**KDM5D (Lysine-specific demethylase 5D) in Homo sapiens [Q9BY66]**

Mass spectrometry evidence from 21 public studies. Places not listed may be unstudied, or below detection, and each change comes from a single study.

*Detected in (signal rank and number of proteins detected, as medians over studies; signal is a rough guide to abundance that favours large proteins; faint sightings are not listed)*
- HT-1080 cells	rank 2600 of 8900 (1 study)
- iPSC-derived macrophages	rank 3000 of 9100 (1 study)
- iPSC-derived cardiomyocytes	rank 3900 of 11000 (1 study)
- trophectoderm-like cells	rank 3500 of 8600 (1 study)
- lymphoma cell lines	rank 3800 of 9100 (1 study)
- D283 Med cells	rank 4400 of 9600 (1 study)
- HT-29 cells	rank 4900 of 9400 (2 studies, 4800 to 5000)
- mobilized peripheral blood CD34+ cells	rank 4900 of 8300 (1 study)
- fibroblasts (Homo sapiens with Human betaherpesvirus 5)	rank 4500 of 6900 (1 study)
- CD4+ T cells	rank 4900 of 7700 (1 study)
- leukemic stem/progenitor cells	rank 5000 of 7800 (1 study)
- renal proximal tubular epithelial cells	rank 5100 of 7500 (1 study)
- fibroblasts	rank 5200 of 7600 (1 study)
- renal proximal tubular epithelial cells (Homo sapiens with BK polyomavirus)	rank 5200 of 7500 (1 study)

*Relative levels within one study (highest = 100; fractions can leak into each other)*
- COG-LL-332h cells 100, MOLT-3 cells 79, 697 cells 75, CCRF-SB cells 58, down to REH cells 5

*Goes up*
- EBV infection (2 days) vs uninfected, in primary B cells isolated from human peripheral blood and cultured: 1.5x (n=3)
- EBV infection (4 days) vs uninfected, in primary B cells isolated from human peripheral blood and cultured: 2.6x (n=3)
- EBV infection (7 days) vs uninfected, in primary B cells isolated from human peripheral blood and cultured: 2.8x (n=3)
- EBV infection (14 days) vs uninfected, in primary B cells isolated from human peripheral blood and cultured: 2.6x (n=3)
- day 3 of neuronal differentiation vs undifferentiated iPSCs, in human KOLF2.1J iPSCs differentiated into neurons in culture: 1.7x (n=5)

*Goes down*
- dexamethasone (1 µM, 48 h) vs untreated, in human A549 lung adenocarcinoma cells: 1.8x (n=4)
- day 14 of neuronal differentiation vs undifferentiated iPSCs, in human KOLF2.1J iPSCs differentiated into neurons in culture: 1.7x (n=5)
- acidic pH 6.4 vs pH 7.4, both in hypoxia, in human SW1222 colorectal cancer cells: 1.7x (n=3)

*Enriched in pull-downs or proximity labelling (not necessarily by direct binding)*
- anti-PCGF6 pull-down vs rabbit IgG, DMSO-treated cells, in RIME pull-downs from human OCI-Ly7 lymphoma cells: quantified only in PCGF6 DMSO (n=4)

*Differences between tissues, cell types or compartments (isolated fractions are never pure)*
- isolated cerebral vessels vs bulk cortical tissue, in cortical brain tissue of healthy adult humans: 6.1x higher (n=4)

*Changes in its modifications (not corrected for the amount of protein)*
- S884 phosphorylation (Q9BY66): 30 min anti-IgM stimulation vs unstimulated, both with DMSO solvent, in human BL-2 Burkitt lymphoma cells: 1.3x higher (n=2)